Title: Mus musculus Cd80 (T-lymphocyte activation antigen CD80) [Q00609]

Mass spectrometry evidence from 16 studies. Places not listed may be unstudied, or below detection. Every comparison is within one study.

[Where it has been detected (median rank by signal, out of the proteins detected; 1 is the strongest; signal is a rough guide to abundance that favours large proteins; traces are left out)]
• skin fibroblasts [no. 3300 of 5400 (1 study)]
• embryonic fibroblasts [no. 4500 of 7800 (2 studies, 4200 to 4800)]
• podocytes [no. 4500 of 7400 (1 study)]
• spinal cord macrophages [no. 5700 of 8400 (1 study)]

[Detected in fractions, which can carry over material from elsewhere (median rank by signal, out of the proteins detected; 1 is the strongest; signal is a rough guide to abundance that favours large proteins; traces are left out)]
• bone marrow-derived dendritic cells, phagosomes [no. 440 of 2300 (1 study)]

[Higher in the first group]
• splenic CD23+ B cells from mice, purified and stimulated in vitro | TLR9 ligand added vs none, in wild-type B cells stimulated with anti-IgM and anti-CD40 | 2× (n=4)
• splenic CD23+ B cells from mice, purified and stimulated in vitro | TLR9 ligand added vs none, in Rock1 knockout B cells stimulated with anti-IgM and anti-CD40 | 3× (n=4)
• membrane fraction of bone marrow cells from INR leukemic mice co-cultured with bone marrow endothelial cells | Compound 27 Elovl1 inhibitor (7 days) vs vehicle | 2× (n=3)
• primary CD4+ T cells from mice transduced with a Foxk1 vector vs primary CD4+ T cells from mice transduced with an empty vector | FOXK1 overexpression vs empty vector, both activated with CD3/CD28 for 24 h | 1.9× (n=4)
• primary CD4+ T cells from mice transduced with a Foxk1 vector vs primary CD4+ T cells from mice transduced with an empty vector | FOXK1 overexpression vs empty vector, both activated with CD3/CD28 for 48 h | 2.3× (n=4)
• primary CD4+ T cells from mice transduced with an empty vector | CD3/CD28 activation for 24 h vs non-stimulated, empty vector | 3× (n=4)
• primary CD4+ T cells from mice transduced with an empty vector | CD3/CD28 activation for 48 h vs non-stimulated, empty vector | 4.3× (n=4)
• mouse embryonic fibroblasts and early iPSC colonies during reprogramming with Yamanaka factors | CYLD-deficient vs wild-type, day 4 of reprogramming | 2.3× (n=3)
• MutuDC dendritic cell line from mouse | CpG vs mock | 88× (n=3)
• MutuDC dendritic cell line from mouse | bafilomycin A1 vs mock | 41× (n=3)
• murine T cells | hypoxia vs normoxia, wild type | 3.4× (n=4)

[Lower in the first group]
• activated OT-1 CD8 T cells expanded in culture from mouse lymph nodes, fixed and sorted by cell cycle phase | late G1 (high phospho-Rb) vs G0/early G1 (low phospho-Rb) | 2.1× (n=3)
• mouse embryonic fibroblasts and early iPSC colonies during reprogramming with Yamanaka factors | day 3 vs day 0 of reprogramming, CYLD-deficient | 2.2× (n=3)

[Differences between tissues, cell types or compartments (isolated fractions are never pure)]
• Mus musculus T-cell blasts | exosomes vs parental cell lysate | 27× higher (n=3)

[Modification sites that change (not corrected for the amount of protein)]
• S290 phosphorylation (Q00609): mouse embryonic stem cells (E14TG2a) differentiated towards epiblast-like cells | 72 h of epiblast-like cell induction vs untreated | 5.5× lower (n=4)
• S290 phosphorylation (Q00609): mouse NMuMG mammary epithelial cells stably expressing the indicated construct | Fgfr2 lacking exon 18 overexpression vs GFP | 3.4× higher (n=4)